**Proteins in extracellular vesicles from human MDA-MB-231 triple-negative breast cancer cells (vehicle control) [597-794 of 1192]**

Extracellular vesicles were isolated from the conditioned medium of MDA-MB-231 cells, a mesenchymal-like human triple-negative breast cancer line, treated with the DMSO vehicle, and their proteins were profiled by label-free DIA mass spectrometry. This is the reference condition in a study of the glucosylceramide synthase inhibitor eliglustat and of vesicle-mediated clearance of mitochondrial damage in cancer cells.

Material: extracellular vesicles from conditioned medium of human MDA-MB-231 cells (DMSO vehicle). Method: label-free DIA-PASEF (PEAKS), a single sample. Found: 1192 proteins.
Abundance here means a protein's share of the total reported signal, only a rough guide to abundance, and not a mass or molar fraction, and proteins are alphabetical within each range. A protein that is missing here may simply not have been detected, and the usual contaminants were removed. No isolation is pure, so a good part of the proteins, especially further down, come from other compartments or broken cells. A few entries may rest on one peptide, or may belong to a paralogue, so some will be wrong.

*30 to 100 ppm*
ABCA1
ABCE1
ACP2
ACTBL2
ADAM17
ADRB2
ADSS2
AGA
AHCYL1
AIDA
ANP32B
AP2A1
ARF5
ARPC5
ATP6V0D1
BAIAP2L1
BTD
CAB39L
CAPNS2
CAVIN1
CBR1
CCNY
CCT4
CCT6A
CCT7
CDA
CDC42SE2
CDH11
CHMP2A
CLU
COL1A2
COMP
CORO1C
CPNE2
CSRP1
CTNNB1
CUL4B
CYB5R3
DAGLB
DBI
DLD
DYNLL1
DYSF
EFHD2
EIF3B
EIF4A1
EIF4H
ELOC
EPS8L2
EXOC1
EXOC4
EXOC7
F11R
FAH
FAM3C
FARP1
FAT1
FDPS
FER1L5
FKBP4
FST
GBE1
GFUS
GGT1
GGT3P
GJA10
GJA9
GLIPR2
GNA14
GNG5
GOLM1
GRB2
H2BC11
HARS2
HEXB
HSP90AB3P
HSPA13
HSPA9
HSPH1
IDH1
IL6
ILK
INSR
IST1
ITCH
ITGB3
KIAA0319L
KRAS
KRT18
LAMA5
LAMTOR2
LAP3
LASP1
LCN2
LHFPL2
LIMS1
LIMS2
LMBRD1
MARCKSL1
MCTS1
MICA
MINK1
MMP13
MMP8
MOB1A
NAGA
NAPA
NASP
NCAM1
NECTIN2
NEDD4L
NEDD8
NPEPPSL1
NRAS
NUDC
NUDCD1
OTUB1
PANX1
PDZD8
PFDN1
PFDN2
PFDN6
PIP4P1
PKD1
PLD3
PLEC
PPP2R5D
PRCP
PRDX5
PRSS23
PSEN1
PSMA5
PSMB7
PSMB9
PSMD2
PSMD7
PSME1
PVR
QSOX2
RAB18
RACK1
RAP1B
RELL1
REXO2
RPL19
RPL5
RPLP1
RPS5
SCAMP4
SERPINA11
SERPINB1
SERPING1
SH3BGRL3
SHBG
SKP1
SLC23A2
SLC2A3
SLC30A1
SLC35F2
SLC37A2
SLC39A6
SLC4A7
SLC7A11
SNAP23
SNX17
SNX3
SPTBN1
SRP14
ST13P5
STOM
STX8
STXBP1
SUMO2
TCP1
TFPI
TGFBR2
TIMP3
TINAGL1
TM9SF3
TMED10
TMED9
TMSB4X
TOLLIP
TPD52L2
TPM2
TPP1
TSN
TXNDC17
TXNRD2
TXNRD3
TYK2
UBE2D2
UBE3B
UGP2
UROD
USP14
WDR64
XPO1